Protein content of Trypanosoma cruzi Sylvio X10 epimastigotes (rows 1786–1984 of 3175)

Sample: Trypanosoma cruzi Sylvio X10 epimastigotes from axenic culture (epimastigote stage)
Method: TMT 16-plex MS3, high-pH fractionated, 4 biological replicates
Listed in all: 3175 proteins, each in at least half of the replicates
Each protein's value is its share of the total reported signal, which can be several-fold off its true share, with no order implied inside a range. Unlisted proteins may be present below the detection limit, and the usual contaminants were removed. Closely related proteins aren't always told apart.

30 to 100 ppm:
C3747_10g328 NADAR domain-containing protein [A0A2V2XH33]
C3747_111g832c Uncharacterized protein [A0A2V2WJ17]
C3747_11g335 J domain-containing protein [A0A2V2XEG3]
C3747_133g203c Putative calpain-like cysteine peptidase [A0A2V2W9W3]
C3747_229g59 Band 7 domain-containing protein [A0A2V2VSX0]
C3747_250g52 Putative lectin [A0A2V2VM85]
C3747_252g6 TerD domain-containing protein [A0A2V2VNI9]
C3747_25g26 Putative G-actin binding protein [A0A2V2X686]
C3747_261g20 Uncharacterized protein [A0A2V2VLH6]
C3747_28g85 Reticulon-like protein [A0A2V2X680]
C3747_299g11 Putative guanine-nucleotide-exchange-factor [A0A2V2VAR5]
C3747_2g483 Putative ribosome biogenesis protein [A0A2V2XN87]
C3747_2g629 Uncharacterized protein [A0A2V2XKS4]
C3747_324g15 Methyltransferase type 11 domain-containing protein [A0A2V2V786]
C3747_32g174 UDP-GlcNAc:polypeptide N-acetylglucosaminyltransferase [A0A2V2X2G2]
C3747_33g114 Putative small GTPase [A0A2V2X829]
C3747_37g173 Putative ATP-dependent RNA helicase [A0A2V2X1M9]
C3747_44g129 PUB domain-containing protein [A0A2V2WXK9]
C3747_45g160 Eukaryotic translation initiation factor 3 30 kDa subunit [A0A2V2WX52]
C3747_47g274 Uncharacterized protein [A0A2V2VV25]
C3747_4g713 Uncharacterized protein [A0A2V2XJ73]
C3747_4g735 Leucine-rich repeat protein (LRRP) [A0A2V2XL92]
C3747_4g767 Scaffold protein Nfu/NifU N-terminal domain-containing protein [A0A2V2XL61]
C3747_547g6 Uncharacterized protein [A0A2V2UQU8]
C3747_55g120 E2 ubiquitin-conjugating enzyme [A0A2V2WU74]
C3747_62g185 Putative actin [A0A2V2WSF9]
C3747_91g73 Spindle assembly abnormal protein 6 N-terminal domain-containing protein [A0A2V2WKE5]
C3747_92g78 Uncharacterized protein [A0A2V2WP39]
C3747_98g164 DNA-directed RNA polymerase subunit beta [A0A2V2WGI9]
C3747_98g95 Putative ATP-dependent zinc metallopeptidase [A0A2V2WHI4]
C4B63_104g103 Putative zinc transporter [A0A2V2UUY8]
C4B63_10g125 Ankyrin repeat protein [A0A2V2VXH9]
C4B63_10g507 Plastid-encoded RNA polymerase subunit alpha [A0A2V2VRH9]
C4B63_116g4 Plasma membrane ATPase [A0A2V2UQE4]
C4B63_11g473 DNL-type domain-containing protein [A0A2V2VQC6]
C4B63_11g84 Cilia- and flagella-associated protein 251 [A0A2V2VWJ8]
C4B63_128g43 adenylate cyclase [A0A2V2UQ84]
C4B63_12g24 ferroxidase [A0A2V2VPT2]
C4B63_12g315 MPN domain-containing protein [A0A2V2VSJ1]
C4B63_13g130 ER membrane protein complex subunit 3 [A0A2V2VRU8]
C4B63_13g258 Protein MEMO1 [A0A2V2VNP9]
C4B63_145g31 Aldose 1-epimerase [A0A2V2UHR1]
C4B63_14g78 Putative Mechanosensitive ion channel MscS [A0A2V2VMT6]
C4B63_16g11 Putative 5'-AMP-activated protein kinase subunit beta [A0A2V2VNA8]
C4B63_18g171 Putative ATP synthase, epsilon chain [A0A2V2VK02]
C4B63_18g172 Dynein heavy chain [A0A2V2VK90]
C4B63_18g173 Uncharacterized protein [A0A2V2VKA9]
C4B63_18g230 Uncharacterized protein [A0A2V2VK47]
C4B63_18g308 sphinganine-1-phosphate aldolase [A0A2V2VJL5]
C4B63_19g207 Putative calpain-like cysteine peptidase [A0A2V2VIN5]
C4B63_20g311 Uncharacterized protein [A0A2V2VHZ7]
C4B63_212g12 ATPase ASNA1 homolog [A0A2V2UKQ9]
C4B63_21g109 Uncharacterized protein [A0A2V2VJT2]
C4B63_21g247 NUP-1 protein [A0A2V2VJY0]
C4B63_21g87 ZC3H15/TMA46 family C-terminal domain-containing protein [A0A2V2VHL8]
C4B63_22g68 Putative rRNA biogenesis protein [A0A2V2VIC4]
C4B63_235g10 Transmembrane protein [A0A2V2UJY7]
C4B63_23g208 Putative RNA polymerase-associated protein CTR9 [A0A2V2VFB3]
C4B63_23g71 Template-activating factor I [A0A2V2VFK0]
C4B63_240g5 Putative trans-sialidase, Group II [A0A2V2UJT6]
C4B63_25g324 C2H2-type domain-containing protein [A0A2V2VJQ6]
C4B63_26g227 Putative actin-like protein [A0A2V2VD86]
C4B63_281g8 Translation initiation factor eIF2B subunit delta [A0A2V2UIM4]
C4B63_284g5 Putative antigenic protein [A0A2V2UHX2]
C4B63_2g176 Putative elongation factor 1-alpha [A0A2V2W1M0]
C4B63_2g350 Putative Lsm12 protein [A0A2V2W2W6]
C4B63_2g393 RRM domain-containing protein [A0A2V2W3P6]
C4B63_2g757 U2A'/phosphoprotein 32 family A C-terminal domain-containing protein [A0A2V2W310]
C4B63_2g799 tRNA wybutosine-synthesizing protein 4 [A0A2V2W4I2]
C4B63_2g816 Uncharacterized protein [A0A2V2W1L0]
C4B63_2g92 Uncharacterized protein [A0A2V2W1I0]
C4B63_30g242 peptidyl-tRNA hydrolase [A0A2V2VBI1]
C4B63_32g256 Uncharacterized protein [A0A2V2VCF0]
C4B63_32g272 RRM domain-containing protein [A0A2V2VAH9]
C4B63_34g316 SRP9 domain-containing protein [A0A2V2V9I4]
C4B63_37g414 Putative retrotransposon hot spot (RHS) protein [A0A2V2VA57]
C4B63_42g224 SUN domain-containing protein [A0A2V2V4Y9]
C4B63_42g240 Serine peptidase [A0A2V2V5T9]
C4B63_45g136 Protein kinase domain-containing protein [A0A2V2V4B7]
C4B63_49g136 glutathione-specific gamma-glutamylcyclotransferase [A0A2V2V1V8]
C4B63_4g233 PhoD-like phosphatase metallophosphatase domain-containing protein [A0A2V2W298]
C4B63_4g419 Guanine nucleotide-binding protein-like 3 N-terminal domain-containing protein [A0A2V2VYT9]
C4B63_4g487 Methyltransferase type 11 domain-containing protein [A0A2V2VYA9]
C4B63_51g207 Nodulin-like domain-containing protein [A0A2V2V450]
C4B63_51g86 C2 domain-containing protein [A0A2V2V1W5]
C4B63_52g164 Uncharacterized protein [A0A2V2V1F8]
C4B63_54g78 Uncharacterized protein [A0A2V2V4Q4]
C4B63_55g168 Uncharacterized protein [A0A2V2V0I3]
C4B63_58g67 glutaryl-CoA dehydrogenase (ETF) [A0A2V2V240]
C4B63_59g118 ribose-phosphate diphosphokinase [A0A2V2V592]
C4B63_60g174 adenylate kinase [A0A2V2UYB5]
C4B63_6g582 Uncharacterized protein [A0A2V2VVU2]
C4B63_73g70 Putative retrotransposon hot spot (RHS) protein [A0A2V2UWP7]
C4B63_76g66 DUF1663 domain-containing protein [A0A2V2V1Q6]
C4B63_7g318 Peroxisomal ATPase PEX1 [A0A2V2VV45]
C4B63_82g79 tryptophan--tRNA ligase [A0A2V2UXG0]
C4B63_84g74 Uncharacterized protein [A0A2V2V004]
C4B63_89g48 Mitochondrial RNA binding complex 1 subunit [A0A2V2UTM0]
C4B63_8g48 Putative dynein arm light chain [A0A2V2VTK6]
C4B63_8g522 Importin N-terminal domain-containing protein [A0A2V2VTI5]
C4B63_8g560 adenine phosphoribosyltransferase [A0A2V2VWR9]
C4B63_9g246 Putative rRNA methyltransferase [A0A2V2VVM5]
C4B63_9g387 Uncharacterized protein [A0A2V2VSN1]
ECC02_001029 Uncharacterized protein [A0A7J6YGW2]
ECC02_001539 Retrotransposon hot spot protein N-terminal domain-containing protein [A0A7J6YFI1]
ECC02_002501 CNNM transmembrane domain-containing protein [A0A7J6YCB4]
ECC02_002717 Trichohyalin [A0A7J6YBL1]
ECC02_003877 C3H1-type domain-containing protein [A0A7J6Y9S0]
ECC02_005432 GAF domain-containing protein [A0A7J6Y4Z7]
ECC02_006148 Uncharacterized protein [A0A7J6Y2Q0]
ECC02_006587 Adenosine monophosphate deaminase [A0A7J6Y1D8]
ECC02_007511 arginine--tRNA ligase [A0A7J6XZA3]
ECC02_009877 Ras-related protein Rab-21 [A0A7J6XRX4]
ECC02_011111 CCR4-NOT transcription complex subunit 1 [A0A7J6XNR5]
ECC02_011623 Peptidase M20 dimerisation domain-containing protein [A0A7J6XN77]
M4H2K1 cysteine--tRNA ligase
MOQ_000399 Eukaryotic translation initiation factor 3 subunit a [K2NIZ2]
MOQ_000477 Uncharacterized protein [K2PEB6]
MOQ_002747 Transmembrane protein [K2NWV2]
MOQ_005620 Major vault protein [K2M6J0]
MOQ_006563 leucine--tRNA ligase [K2N4Q5]
Q5XLF1 Paraflagellar rod protein PFR5
Tc00.1047053503643.30 Uncharacterized protein [Q4CY03]
Tc00.1047053503897.70 Uncharacterized protein [Q4DKN8]
Tc00.1047053504017.20 MORN repeat-containing protein [Q4D102]
Tc00.1047053506227.110 Uncharacterized protein [Q4DSV9]
Tc00.1047053506435.420 EF-hand domain-containing protein [Q4E300]
Tc00.1047053506475.130 Uncharacterized protein [Q4DS37]
Tc00.1047053506625.210 HMG box domain-containing protein [Q4DUC1]
Tc00.1047053506821.100 Nudix hydrolase domain-containing protein [Q4DNN5]
Tc00.1047053506989.20 C2H2-type domain-containing protein [Q4DWA4]
Tc00.1047053507795.100 Mitochondrial ribosomal protein L3, putative [Q4D087]
Tc00.1047053508461.174 Splicing factor 3B subunit 10 [Q4E4U3]
Tc00.1047053508817.140 NET1-associated nuclear protein 1 (U3 small nucleolar RNA-associated protein 17) [Q4DKD9]
Tc00.1047053508827.100 Splicing factor 3B subunit 1, putative [Q4DK37]
Tc00.1047053508961.30 Trafficking protein particle complex subunit [Q4D0P0]
Tc00.1047053509109.120 Protein tyrosine phosphatase, putative [Q4DQM4]
Tc00.1047053509339.10 Uncharacterized protein [Q4CLB1]
Tc00.1047053509563.30 Dynein assembly factor with WD repeat domains 1 [Q4D008]
Tc00.1047053509627.40 Uncharacterized protein [Q4CY99]
Tc00.1047053509859.10 BAR domain-containing protein [Q4D4Y3]
Tc00.1047053510101.70 Pretranslocation protein, alpha subunit, putative [Q4E3Q0]
Tc00.1047053510291.30 Protein phosphatase 2C-like, putative [Q4CTM3]
Tc00.1047053510575.20 Uncharacterized protein [Q4DLW2]
Tc00.1047053511323.60 Uncharacterized protein [Q4CY71]
Tc00.1047053511511.159 Zinc-finger protein, putative [Q4DT67]
Tc00.1047053511817.240 Ribosomal protein L9 domain-containing protein [Q4DYA2]
TCDM_00155 ATP-dependent RNA helicase [V5BCW9]
TCDM_00730 Large ribosomal subunit protein uL4m [V5BRW7]
TCDM_00753 Vps72/YL1 N-terminal domain-containing protein [V5BR28]
TCDM_01016 CTP synthase [V5BQU2]
TCDM_01047 Enkurin domain-containing protein [V5DS69]
TCDM_01142 Protein kinase [V5BQE9]
TCDM_01341 Transmembrane protein [V5DR38]
TCDM_01425 Ras-related protein Rab-28 [V5BU30]
TCDM_01515 dTDP-glucose 4,6-dehydratase [V5DQS9]
TCDM_01765 Uncharacterized protein [V5BY70]
TCDM_01843 Lanosterol synthase [V5DPI3]
TCDM_02041 WD repeat-containing protein 19 [V5BXK2]
TCDM_02253 Cell division control protein 73 C-terminal domain-containing protein [V5BS24]
TCDM_02587 Uncharacterized protein [V5BR69]
TCDM_02662 Leucine-rich repeat protein (LRRP) [V5BVG4]
TCDM_02859 Radial spoke protein 3 [V5BUR3]
TCDM_02884 ABC1 protein [V5BQ67]
TCDM_03461 Hook complex protein, conserved [V5B3J6]
TCDM_03631 NADH-dependent fumarate reductase [V5DJK9]
TCDM_03848 Uncharacterized protein [V5B2K0]
TCDM_03949 Putative dynein heavy chain [V5BME7]
TCDM_04558 C3H1-type domain-containing protein [V5DH50]
TCDM_04666 Adrenodoxin reductase [V5BQ55]
TCDM_04719 Sarcoplasmic reticulum glycoprotein [V5DGT0]
TCDM_04830 Nucleoporin NSP1-like C-terminal domain-containing protein [V5BFE8]
TCDM_05149 Transmembrane protein [V5BES7]
TCDM_05177 Zinc-finger protein ZPR1 [V5BJH3]
TCDM_05559 Coiled-coil domain-containing protein 39 [V5DEU3]
TCDM_05593 DUF4833 domain-containing protein [V5BDR4]
TCDM_05802 Outer dynein arm docking complex protein [V5BMI0]
TCDM_06084 Ubiquitin-like domain-containing protein [V5AXC5]
TCDM_06112 ABC transporter [V5BCS0]
TCDM_06219 DNA-damage inducible protein DDI1-like protein [V5BLJ9]
TCDM_06780 Enriched in surface-labeled proteome protein 15 [V5BKB7]
TCDM_07641 Uncharacterized protein [V5BE63]
TCDM_07757 U4/U6 small nuclear ribonuclear protein [V5D9X2]
TCDM_07866 Cilia- and flagella-associated protein 157 [V5BDP8]
TCDM_08273 Nuclear pore protein [V5BCK1]
TCDM_08459 4-oxalocrotonate decarboxylase [V5BC65]
TCDM_08786 Uncharacterized protein [V5ARI9]
TCDM_08833 ODAD1 central coiled coil region domain-containing protein [V5BBE7]
TCDM_08842 Calpain cysteine peptidase [V5BG02]
TCDM_09736 3-methylcrotonyl-CoA carboxylase [V5BDW2]
TCDM_11033 Retrotransposon hot spot (RHS) protein [V5BAG1]
TCDM_11736 Uncharacterized protein [V5AJB0]
TCDM_13639 DUF3456 domain-containing protein [V5AMN3]
TCDM_14114 Iron-sulfur cluster assembly protein [V5BTL0]
TCDM_14166 Clathrin heavy chain [V5DR87]
TCDM_14188 COX assembly mitochondrial protein [V5B834]
TCDM_14247 Ankyrin repeat protein [V5B328]
TCDM_14276 DoxX [V5BQ15]
TCDM_14490 QA-SNARE protein [V5B8J0]